## cysD1 (Sulfate adenylyltransferase subunit 2) in Rhizobium favelukesii

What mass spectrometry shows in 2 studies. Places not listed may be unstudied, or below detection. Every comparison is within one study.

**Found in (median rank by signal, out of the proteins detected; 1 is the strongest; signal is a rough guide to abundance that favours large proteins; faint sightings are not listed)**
cultured cells	no. 1800 of 3300 (1 study)

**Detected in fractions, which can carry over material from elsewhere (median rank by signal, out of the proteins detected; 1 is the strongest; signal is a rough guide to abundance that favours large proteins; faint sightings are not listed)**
cultured cells, membranes	no. 330 of 2800 (1 study)
cultured cells, cytosol	no. 300 of 1800 (1 study)